Sus scrofa PLPBP (Pyridoxal phosphate homeostasis protein) [F1RX84]

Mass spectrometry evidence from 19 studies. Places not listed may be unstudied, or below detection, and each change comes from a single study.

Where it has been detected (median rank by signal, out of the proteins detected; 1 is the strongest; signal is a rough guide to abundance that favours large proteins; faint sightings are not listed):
  heart left ventricle	no. 950 of 3500 (1 study)
  lung	no. 1100 of 4200 (2 studies, 680 to 1500)
  pancreas	no. 1300 of 6500 (2 studies, 1000 to 1700)
  liver	no. 1200 of 3700 (2 studies, 1100 to 1400)
  cerebral cortex	no. 1400 of 4600 (1 study)
  distal colon	no. 1300 of 3200 (1 study)
  caudate nucleus	no. 1600 of 5100 (1 study)
  proximal colon	no. 1400 of 3500 (1 study)
  ileum	no. 1400 of 3300 (1 study)
  IPEC-J2 cells	no. 1200 of 2000 (1 study)
  stomach pylorus	no. 1500 of 3000 (1 study)
  lung	no. 2000 of 4600 (1 study)
  airway leukocytes	no. 1500 of 2400 (1 study)
  heart	no. 1500 of 2400 (1 study)
  lung lower lobe	no. 1800 of 3200 (1 study)
  skeletal muscle	no. 1800 of 3000 (1 study)
  breast	no. 1500 of 2200 (1 study)
  lung upper lobe	no. 1900 of 2900 (1 study)
  jejunum	no. 2200 of 3500 (1 study)
  anterior pituitary cells	no. 3100 of 6400 (1 study)
  pituitary gland	no. 3200 of 6400 (1 study)
  endometrium	no. 2900 of 5100 (1 study)
  pancreatic ductal organoids	no. 3900 of 8300 (1 study)